Nuclear factor kappa-B-binding protein (MAC12.8), Arabidopsis thaliana

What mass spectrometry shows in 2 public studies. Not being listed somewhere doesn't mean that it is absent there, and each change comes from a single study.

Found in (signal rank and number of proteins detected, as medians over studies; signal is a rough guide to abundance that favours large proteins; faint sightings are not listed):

  whole plant: rank 6700 of 10000 (1 study)

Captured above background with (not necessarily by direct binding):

  YFP-RH3 pull-down vs untransformed control, Pst DC3000 hrcC- inoculated [anti-GFP pull-downs from leaves of adult Arabidopsis thaliana plants inoculated with Pseudomonas syringae pv. tomato DC3000 hrcC-]: quantified only in RH3 hrcC- (n=3)
  YFP-RH3 pull-down vs untransformed control, Pst DC3000 (HopZ1a) inoculated [anti-GFP pull-downs from leaves of adult Arabidopsis thaliana plants inoculated with Pseudomonas syringae pv. tomato DC3000 (HopZ1a)]: quantified only in RH3 HopZ1a (n=3)